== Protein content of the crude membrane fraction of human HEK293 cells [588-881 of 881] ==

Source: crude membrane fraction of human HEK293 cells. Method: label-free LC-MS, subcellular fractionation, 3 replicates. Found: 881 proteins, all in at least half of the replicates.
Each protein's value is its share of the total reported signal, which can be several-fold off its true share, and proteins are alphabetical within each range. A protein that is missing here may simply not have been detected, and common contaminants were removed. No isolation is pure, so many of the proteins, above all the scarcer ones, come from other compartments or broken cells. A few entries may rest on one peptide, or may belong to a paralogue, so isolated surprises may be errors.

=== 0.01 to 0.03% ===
• A0A087WT80, 1-phosphatidylinositol 4,5-bisphosphate phosphodiesterase (EC 3.1.4.11)
• A0A087WUB9, Beta-catenin-like protein 1
• A0A087WV73, Probable 28S rRNA (cytosine(4447)-C(5))-methyltransferase
• A0A087WYN9, ATP-dependent RNA helicase DHX29 (EC 3.6.4.13) (DEAH box protein 29)
• ABCC4, ATP-binding cassette sub-family C member 4; annotated in: basolateral cell membrane and apical cell membrane
• ACAA1, 3-ketoacyl-CoA thiolase, peroxisomal; annotated in: peroxisome
• ACAA2, 3-ketoacyl-CoA thiolase, mitochondrial
• ACAT2, Acetyl-CoA acetyltransferase, cytosolic; annotated in: cytoplasm and cytosol
• ACOT7, Cytosolic acyl coenzyme A thioester hydrolase; annotated in: cytoplasm and cytosol
• ACP1, Low molecular weight phosphotyrosine protein phosphatase; annotated in: cytoplasm
• ADAM10, Disintegrin and metalloproteinase domain-containing protein 10; annotated in: cell membrane and Golgi
• ADSS2, Adenylosuccinate synthetase isozyme 2; annotated in: cytoplasm and mitochondrion
• AKR1A1, Aldo-keto reductase family 1 member A1; annotated in: cytoplasm and cytosol
• ALCAM, CD166 antigen; annotated in: cell membrane and cell projection
• ANP32A, Acidic leucine-rich nuclear phosphoprotein 32 family member A
• ANXA7, Annexin A7
• AP1B1, AP-1 complex subunit beta-1; annotated in: Golgi and cytoplasmic vesicle
• AP2A2, AP-2 complex subunit alpha-2; annotated in: cell membrane and membrane
• ASCC2, Activating signal cointegrator 1 complex subunit 2; annotated in: nucleus
• ATP2B1, Plasma membrane calcium-transporting ATPase 1; annotated in: cell membrane and basolateral cell membrane
• BMP2K, BMP-2-inducible protein kinase; annotated in: nucleus
• BUB3, Mitotic checkpoint protein BUB3; annotated in: nucleus and chromosome
• BYSL, Bystin; annotated in: cytoplasm and nucleus
• CA8, Carbonic anhydrase-related protein
• CARHSP1, Calcium-regulated heat-stable protein 1; annotated in: cytoplasm and p-body
• CAST, Calpastatin
• CBS, Cystathionine beta-synthase; annotated in: cytoplasm and nucleus
• CDH2, Cadherin-2; annotated in: cell membrane and sarcolemma
• CKAP5, Cytoskeleton-associated protein 5; annotated in: cytoplasm and cytoskeleton
• CLIC4, Chloride intracellular channel protein 4; annotated in: cytoplasm and cytoskeleton
• CLTA, Clathrin light chain A; annotated in: cytoplasmic vesicle membrane and membrane
• CNBP, CCHC-type zinc finger nucleic acid binding protein; annotated in: nucleus and cytoplasm
• COMT, Catechol O-methyltransferase; annotated in: cytoplasm and cell membrane
• COPA, Coatomer subunit alpha; annotated in: cytoplasm and Golgi
• COPB2, Coatomer subunit beta'; annotated in: cytoplasm and cytosol
• COPG1, Coatomer subunit gamma-1; annotated in: cytoplasm and Golgi
• CPD, Carboxypeptidase D; annotated in: cell membrane
• DBI, Acyl-CoA-binding protein (Diazepam binding inhibitor, splice form 1A(2))
• DCTN1, Dynactin subunit 1
• DCTPP1, dCTP pyrophosphatase 1; annotated in: mitochondrion and nucleus
• DDX23, Probable ATP-dependent RNA helicase DDX23; annotated in: nucleus and chromosome
• DNAJC7, DnaJ homolog subfamily C member 7; annotated in: cytoplasm and nucleus
• DNM2, Dynamin-2; annotated in: cytoplasm and cytoskeleton
• DPY30, Protein dpy-30 homolog; annotated in: nucleus and Golgi
• DPYSL2, Dihydropyrimidinase-related protein 2; annotated in: cytoplasm and cytosol
• EIF6, Eukaryotic translation initiation factor 6; annotated in: cytoplasm and nucleus
• ENPP1, Ectonucleotide pyrophosphatase/phosphodiesterase family member 1; annotated in: cell membrane and basolateral cell membrane
• EPHA7, Ephrin type-A receptor 7; annotated in: cell membrane
• EXOC4, Exocyst complex component 4; annotated in: midbody and midbody ring
• EXOC8, Exocyst complex component 8; annotated in: cytoplasm and perinuclear region
• F8W809, Thioredoxin reductase 1, cytoplasmic
• FANCI, Fanconi anemia group I protein; annotated in: nucleus and cytoplasm
• FDPS, Farnesyl pyrophosphate synthase; annotated in: cytoplasm
• GALK1, Galactokinase
• GLUL, Glutamine synthetase; annotated in: cytoplasm and cytosol
• GMPS, GMP synthase [glutamine-hydrolyzing]; annotated in: cytoplasm and cytosol
• GOLIM4, Golgi integral membrane protein 4; annotated in: Golgi and endosome membrane
• GOT1, Aspartate aminotransferase, cytoplasmic; annotated in: cytoplasm
• GPD2, Glycerol-3-phosphate dehydrogenase, mitochondrial; annotated in: mitochondrion
• GSPT1, Eukaryotic peptide chain release factor GTP-binding subunit ERF3A
• H2AZ1, Histone H2A.Z; annotated in: nucleus and chromosome
• H7BY58, Protein-L-isoaspartate O-methyltransferase (EC 2.1.1.77)
• H9KV28, Protein diaphanous homolog 1
• HARS1, Histidine--tRNA ligase, cytoplasmic; annotated in: cytoplasm
• HMGB3, High mobility group protein B3
• HPRT1, Hypoxanthine-guanine phosphoribosyltransferase; annotated in: cytoplasm
• HSPA4L, Heat shock 70 kDa protein 4L; annotated in: cytoplasm and nucleus
• IDE, Insulin-degrading enzyme; annotated in: cytoplasm and cytosol
• ISOC1, Isochorismatase domain-containing protein 1
• ITGA5, Integrin alpha-5; annotated in: cell membrane and cell junction
• ITGA6, Integrin alpha-6; annotated in: cell membrane
• ITPA, Inosine triphosphate pyrophosphatase; annotated in: cytoplasm
• LIG3, DNA ligase 3; annotated in: mitochondrion and nucleus
• LRCH2, Leucine-rich repeat and calponin homology domain-containing protein 2
• LYPLA1, Acyl-protein thioesterase 1; annotated in: cytoplasm and cell membrane
• MAP4, Microtubule-associated protein 4; annotated in: cytoplasm and cytoskeleton
• MAT2A, S-adenosylmethionine synthase isoform type-2
• MCM6, DNA replication licensing factor MCM6; annotated in: nucleus and chromosome
• MMS19, MMS19 nucleotide excision repair protein homolog; annotated in: nucleus and cytoplasm
• MTREX, Exosome RNA helicase MTR4; annotated in: nucleus and nucleoplasm
• MYBBP1A, Myb-binding protein 1A; annotated in: cytoplasm and nucleus
• MYO5A, Unconventional myosin-Va
• NAA15, N-alpha-acetyltransferase 15, NatA auxiliary subunit; annotated in: cytoplasm and nucleus
• NAA25, N-alpha-acetyltransferase 25, NatB auxiliary subunit; annotated in: cytoplasm
• NCKAP1, Nck-associated protein 1; annotated in: cell membrane and cell projection
• NIBAN2, Protein Niban 2; annotated in: cytoplasm and cytosol
• NPLOC4, Nuclear protein localization protein 4 homolog; annotated in: cytoplasm and cytosol
• NTPCR, Cancer-related nucleoside-triphosphatase
• NUDT5, ADP-sugar pyrophosphatase; annotated in: nucleus
• OAT, Ornithine aminotransferase, mitochondrial; annotated in: mitochondrion
• OGA, Protein O-GlcNAcase; annotated in: nucleus and cytoplasm
• OLA1, Obg-like ATPase 1
• PAK2, Serine/threonine-protein kinase PAK 2; annotated in: cytoplasm and nucleus
• PCNA, Proliferating cell nuclear antigen; annotated in: nucleus
• PDIA4, Protein disulfide-isomerase A4; annotated in: endoplasmic reticulum and melanosome
• PDLIM1, PDZ and LIM domain protein 1; annotated in: cytoplasm and cytoskeleton
• PELP1, Proline-, glutamic acid- and leucine-rich protein 1
• PITHD1, PITH domain-containing protein 1; annotated in: cytoplasm
• PNP, Purine nucleoside phosphorylase; annotated in: cytoplasm
• PPIC, Peptidyl-prolyl cis-trans isomerase C; annotated in: cytoplasm
• PPID, Peptidyl-prolyl cis-trans isomerase D; annotated in: cytoplasm and nucleus
• PPIH, Peptidyl-prolyl cis-trans isomerase H; annotated in: nucleus and cytoplasm
• PPP2R2A, Serine/threonine-protein phosphatase 2A 55 kDa regulatory subunit B alpha isoform
• PPP2R5D, Serine/threonine-protein phosphatase 2A 56 kDa regulatory subunit
• PREP, Prolyl endopeptidase; annotated in: cytoplasm
• PRPF8, Pre-mRNA-processing-splicing factor 8; annotated in: nucleus
• PRPS2, Ribose-phosphate pyrophosphokinase 2
• PSMA1, Proteasome subunit alpha type-1; annotated in: cytoplasm and nucleus
• PSMB5, Proteasome subunit beta type-5; annotated in: cytoplasm and nucleus
• PSMC5, 26S proteasome regulatory subunit 8; annotated in: cytoplasm and nucleus
• PSMD6, 26S proteasome non-ATPase regulatory subunit 6
• RAB11FIP5, Rab11 family-interacting protein 5; annotated in: cytoplasm and recycling endosome membrane
• RANBP3, cDNA FLJ58549, highly similar to Ran-binding protein 3
• RBM42, RNA-binding protein 42
• RCC2, Protein RCC2; annotated in: nucleus and nucleolus
• RHOC, Rho-related GTP-binding protein RhoC
• RMDN3, Regulator of microtubule dynamics protein 3; annotated in: mitochondrion and cytoplasm
• RNH1, Ribonuclease inhibitor; annotated in: cytoplasm and nucleus
• RPA2, Replication protein A 32 kDa subunit; annotated in: nucleus and pml body
• RPL7A, Large ribosomal subunit protein eL8; annotated in: cytoplasm
• RSL1D1, Ribosomal L1 domain-containing protein 1; annotated in: nucleus and nucleolus
• SAE1, SUMO-activating enzyme subunit 1; annotated in: nucleus
• SAMM50, Sorting and assembly machinery component 50 homolog; annotated in: mitochondrion and cytoplasm
• SF3B3, Splicing factor 3B subunit 3; annotated in: nucleus
• SHTN1, Shootin-1; annotated in: perikaryon and cell projection
• SKIC8, Superkiller complex protein 8; annotated in: nucleus and cytoplasm
• SLC12A9, Solute carrier family 12 member 9; annotated in: cell membrane and lysosome
• SLC25A3, Phosphate carrier protein, mitochondrial
• SLC4A7, Anion exchange protein
• SNRPE, Small nuclear ribonucleoprotein E; annotated in: cytoplasm and cytosol
• SNU13, NHP2-like protein 1
• SPC24, Kinetochore protein Spc24
• SRI, Sorcin
• SRSF11, Serine/arginine-rich splicing factor 11; annotated in: nucleus
• SUPT5H, Transcription elongation factor SPT5; annotated in: nucleus
• SYAP1, Synapse-associated protein 1; annotated in: cytoplasm and perinuclear region
• TIMM44, Mitochondrial import inner membrane translocase subunit TIM44; annotated in: mitochondrion
• TRIP13, Pachytene checkpoint protein 2 homolog
• TTLL12, Tubulin--tyrosine ligase-like protein 12; annotated in: cytoplasm and midbody
• UBA2, SUMO-activating enzyme subunit 2; annotated in: cytoplasm and nucleus
• ULBP1, UL16-binding protein 1; annotated in: cell membrane and endoplasmic reticulum
• UNC45A, Protein unc-45 homolog A; annotated in: cytoplasm and perinuclear region
• UPF1, Regulator of nonsense transcripts 1; annotated in: cytoplasm and p-body
• UQCRC1, Cytochrome b-c1 complex subunit 1, mitochondrial; annotated in: mitochondrion
• UQCRFS1, Cytochrome b-c1 complex subunit Rieske, mitochondrial; annotated in: mitochondrion
• USP11, Ubiquitin carboxyl-terminal hydrolase 11; annotated in: nucleus and cytoplasm
• USP14, Ubiquitin carboxyl-terminal hydrolase 14
• USP39, Ubiquitin carboxyl-terminal hydrolase 39; annotated in: nucleus
• USP5, Ubiquitin carboxyl-terminal hydrolase 5; annotated in: cytoplasm and stress granule
• USP7, Ubiquitin carboxyl-terminal hydrolase 7; annotated in: nucleus and cytoplasm
• VPS35, Vacuolar protein sorting-associated protein 35; annotated in: cytoplasm and membrane
• XPNPEP1, Xaa-Pro aminopeptidase 1
• YES1, Tyrosine-protein kinase (EC 2.7.10.2)

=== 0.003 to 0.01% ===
• A0A087X020, Ribosome maturation protein SBDS
• A8MT02, Small nuclear ribonucleoprotein-associated proteins B and B'
• AARS2, Alanine--tRNA ligase, mitochondrial; annotated in: mitochondrion
• ACACA, Acetyl-CoA carboxylase 1; annotated in: cytoplasm and cytosol
• ACIN1, Apoptotic chromatin condensation inducer in the nucleus
• ADH5, Alcohol dehydrogenase class-3; annotated in: cytoplasm
• ADK, Adenosine kinase; annotated in: nucleus and cytoplasm
• AHCY, Adenosylhomocysteinase; annotated in: cytoplasm and melanosome
• AKR1B1, Aldo-keto reductase family 1 member B1; annotated in: cytoplasm
• ALDH1A2, Retinal dehydrogenase 2; annotated in: cytoplasm
• ANK3, Ankyrin-3; annotated in: cytoplasm and cytoskeleton
• ANKFY1, Rabankyrin-5; annotated in: cytoplasm and endosome membrane
• AP3B1, AP-3 complex subunit beta-1; annotated in: cytoplasmic vesicle and clathrin-coated vesicle membrane
• ARSA, Arylsulfatase A
• ASNS, Asparagine synthetase [glutamine-hydrolyzing]
• ATP11A, Phospholipid-transporting ATPase (EC 7.6.2.1)
• BCCIP, BRCA2 and CDKN1A-interacting protein; annotated in: nucleus and cytoplasm
• BOP1, Ribosome biogenesis protein BOP1; annotated in: nucleus and nucleolus
• CAPNS1, Calpain small subunit 1
• CARMIL1, F-actin-uncapping protein LRRC16A; annotated in: cytoplasm and cytoskeleton
• CCAR2, Cell cycle and apoptosis regulator protein 2; annotated in: nucleus and cytoplasm
• CDKN2A, Cyclin-dependent kinase inhibitor 2A; annotated in: cytoplasm and nucleus
• CFL1, Cofilin-1
• CLIC1, Chloride intracellular channel protein 1; annotated in: nucleus and cytoplasm
• CUTA, Protein CutA
• CXADR, Coxsackievirus and adenovirus receptor; annotated in: cell membrane and basolateral cell membrane
• CZIB, CXXC motif containing zinc binding protein
• DFFA, DNA fragmentation factor subunit alpha; annotated in: cytoplasm
• DIP2B, Disco-interacting protein 2 homolog B; annotated in: cell projection and dendrite
• DRAP1, Dr1-associated corepressor
• DRG2, Developmentally-regulated GTP-binding protein 2; annotated in: nucleus and cytoplasm
• DTNA, Dystrobrevin alpha; annotated in: cytoplasm and synapse
• ECPAS, Proteasome adapter and scaffold protein ECM29; annotated in: endoplasmic reticulum and endosome
• EDC4, Enhancer of mRNA-decapping protein 4; annotated in: cytoplasm and p-body
• EIF3I, Eukaryotic translation initiation factor 3 subunit I; annotated in: cytoplasm
• EIF5, Eukaryotic translation initiation factor 5; annotated in: cytoplasm
• EPPK1, Epiplakin
• ERBIN, Erbin; annotated in: cell junction and hemidesmosome
• F6TLX2, Glyoxalase domain-containing protein 4
• FABP5, Fatty acid-binding protein 5; annotated in: cytoplasm and nucleus
• GDI1, Rab GDP dissociation inhibitor alpha; annotated in: cytoplasm and Golgi
• GET3, ATPase GET3; annotated in: cytoplasm and endoplasmic reticulum
• GNL3, Guanine nucleotide-binding protein-like 3; annotated in: nucleus and nucleolus
• GTPBP1, GTP-binding protein 1; annotated in: cytoplasm
• hCG_2043426, HCG2043426, isoform CRA_b
• HSPA12A, Heat shock 70 kDa protein 12A; annotated in: cytoplasm and nucleus
• HSPBP1, Hsp70-binding protein 1
• IDH1, Isocitrate dehydrogenase [NADP] cytoplasmic; annotated in: cytoplasm and cytosol
• IPO7, Importin-7; annotated in: cytoplasm and nucleus
• KPNA6, Importin subunit alpha-7
• LARP1, La-related protein 1; annotated in: cytoplasm and cytoplasmic granule
• LIN7C, Protein lin-7 homolog C; annotated in: cell membrane and basolateral cell membrane
• LNPEP, Leucyl-cystinyl aminopeptidase; annotated in: cell membrane and secreted
• MCM2, DNA replication licensing factor MCM2; annotated in: nucleus and chromosome
• MCM7, DNA replication licensing factor MCM7; annotated in: nucleus and chromosome
• METAP2, Methionine aminopeptidase 2; annotated in: cytoplasm
• MOV10, Helicase MOV-10; annotated in: cytoplasm and p-body
• MPST, 3-mercaptopyruvate sulfurtransferase; annotated in: cytoplasm and mitochondrion
• MRTO4, mRNA turnover protein 4 homolog; annotated in: nucleus and nucleolus
• MYG1, MYG1 exonuclease; annotated in: nucleus and nucleoplasm
• NUDCD2, NudC domain-containing protein 2; annotated in: chromosome and centromere
• PAFAH1B1, Platelet-activating factor acetylhydrolase IB subunit beta; annotated in: cytoplasm and cytoskeleton
• PDCD6IP, Programmed cell death 6-interacting protein; annotated in: cytoplasm and cytosol
• PDXK, Pyridoxal kinase; annotated in: cytoplasm and cytosol
• PFDN5, Prefoldin subunit 5; annotated in: nucleus and cytoplasm
• PGM2, Phosphopentomutase; annotated in: cytoplasm and cytosol
• PGP, Glycerol-3-phosphate phosphatase
• PLCD3, 1-phosphatidylinositol 4,5-bisphosphate phosphodiesterase delta-3; annotated in: membrane and cytoplasm
• POLR2C, DNA-directed RNA polymerase II subunit RPB3; annotated in: nucleus
• PPP1R7, Protein phosphatase 1 regulatory subunit 7; annotated in: nucleus
• PRKAA1, 5'-AMP-activated protein kinase catalytic subunit alpha-1; annotated in: cytoplasm and nucleus
• PRKAG1, 5'-AMP-activated protein kinase subunit gamma-1
• PRKAR1A, cAMP-dependent protein kinase type I-alpha regulatory subunit; annotated in: cell membrane
• PRKAR2A, cAMP-dependent protein kinase type II-alpha regulatory subunit; annotated in: cytoplasm and cell membrane
• PRMT5, Protein arginine N-methyltransferase 5; annotated in: cytoplasm and nucleus
• PSMB4, Proteasome subunit beta type-4; annotated in: cytoplasm and nucleus
• PSMC2, 26S proteasome regulatory subunit 7; annotated in: cytoplasm
• PSMC3, 26S proteasome regulatory subunit 6A
• PSMC4, 26S proteasome regulatory subunit 6B; annotated in: cytoplasm and nucleus
• PSMD3, 26S proteasome non-ATPase regulatory subunit 3
• PSMD4, 26S proteasome non-ATPase regulatory subunit 4
• PTPRK, Receptor-type tyrosine-protein phosphatase kappa; annotated in: cell junction and adherens junction
• PUS1, tRNA pseudouridine synthase (EC 5.4.99.-)
• PYGL, Glycogen phosphorylase, liver form; annotated in: cytoplasm and cytosol
• RAB35, Ras-related protein Rab-35; annotated in: cell membrane and membrane
• RAD23A, UV excision repair protein RAD23 homolog A; annotated in: nucleus
• RRM2, Ribonucleoside-diphosphate reductase subunit M2; annotated in: cytoplasm and nucleus
• SAP18, Histone deacetylase complex subunit SAP18; annotated in: nucleus and cytoplasm
• SARS1, Serine--tRNA ligase, cytoplasmic
• SEPTIN9, Septin-9; annotated in: cytoplasm and cytoskeleton
• SF3B2, Splicing factor 3B subunit 2; annotated in: nucleus
• SGTA, Small glutamine-rich tetratricopeptide repeat-containing protein alpha; annotated in: cytoplasm and nucleus
• SHKBP1, SH3KBP1 binding protein 1, isoform CRA_c (SH3KBP1-binding protein 1)
• SLC39A14, Metal cation symporter ZIP14; annotated in: cell membrane and apical cell membrane
• SLC5A6, Sodium-dependent multivitamin transporter; annotated in: cell membrane and apical cell membrane
• SMS, Spermine synthase
• SPTBN2, Spectrin beta chain, non-erythrocytic 2; annotated in: cytoplasm and cytoskeleton
• SRM, Spermidine synthase
• SRRT, Serrate RNA effector molecule homolog; annotated in: nucleus and nucleoplasm
• SRSF10, Serine/arginine-rich-splicing factor 10
• SRSF2, Serine/arginine-rich-splicing factor 2
• STK11IP, Serine/threonine-protein kinase 11-interacting protein; annotated in: cytoplasm
• STK39, STE20/SPS1-related proline-alanine-rich protein kinase; annotated in: cytoplasm and nucleus
• THOP1, Thimet oligopeptidase; annotated in: cytoplasm
• TNPO1, Transportin-1; annotated in: cytoplasm and nucleus
• TOP1, DNA topoisomerase 1; annotated in: nucleus and nucleolus
• TPR, Nucleoprotein TPR; annotated in: nucleus and nuclear pore complex
• UBE2K, Ubiquitin-conjugating enzyme E2 K; annotated in: cytoplasm
• UBE2O, (E3-independent) E2 ubiquitin-conjugating enzyme; annotated in: cytoplasm and nucleus
• UBR4, E3 ubiquitin-protein ligase UBR4; annotated in: cytoplasm and cytoskeleton
• XPO5, Exportin-5; annotated in: nucleus and cytoplasm
• ZC3HAV1, Zinc finger CCCH-type antiviral protein 1

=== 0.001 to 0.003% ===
• BABAM2, BRISC and BRCA1-A complex member 2
• CAMK1, Calcium/calmodulin-dependent protein kinase type 1; annotated in: cytoplasm and nucleus
• COPG2, Coatomer subunit gamma-2; annotated in: cytoplasm and cytosol
• CPNE1, Copine-1
• DDI2, Protein DDI1 homolog 2; annotated in: cytoplasm and cytosol
• FKBP5, Peptidyl-prolyl cis-trans isomerase FKBP5; annotated in: cytoplasm and nucleus
• FTO, Alpha-ketoglutarate-dependent dioxygenase FTO; annotated in: nucleus and cytoplasm
• HMBS, Porphobilinogen deaminase; annotated in: cytoplasm and cytosol
• IPO5, Importin-5; annotated in: cytoplasm and nucleus
• KANK2, KN motif and ankyrin repeat domain-containing protein 2; annotated in: cytoplasm and mitochondrion
• LIG1, DNA ligase 1; annotated in: nucleus
• MAPK1, Mitogen-activated protein kinase 1; annotated in: cytoplasm and cytoskeleton
• NAE1, NEDD8-activating enzyme E1 regulatory subunit; annotated in: cell membrane
• NUP210, Nuclear pore membrane glycoprotein 210; annotated in: nucleus and nuclear pore complex
• PRDX5, Peroxiredoxin-5, mitochondrial; annotated in: mitochondrion and cytoplasm
• PSMB1, Proteasome subunit beta type-1; annotated in: cytoplasm and nucleus
• PSMB7, Proteasome subunit beta type-7; annotated in: cytoplasm and nucleus
• PTRHD1, Putative peptidyl-tRNA hydrolase PTRHD1
• RFC2, Replication factor C subunit 2; annotated in: nucleus
• RPL31, 60S ribosomal protein L31
• S100A11, Protein S100-A11; annotated in: cytoplasm and nucleus
• SART3, Spliceosome associated factor 3, U4/U6 recycling protein; annotated in: nucleus and nucleoplasm
• SMCHD1, Structural maintenance of chromosomes flexible hinge domain-containing protein 1; annotated in: chromosome
• SPR, Sepiapterin reductase; annotated in: cytoplasm
• UBA3, NEDD8-activating enzyme E1 catalytic subunit
• UBE2I, SUMO-conjugating enzyme UBC9; annotated in: nucleus and cytoplasm
• USP9X, Ubiquitin carboxyl-terminal hydrolase 9X; annotated in: cytoplasm and cytosol
• XPOT, Exportin-T; annotated in: nucleus and cytoplasm

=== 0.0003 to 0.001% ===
• DIP2C, Disco-interacting protein 2 homolog C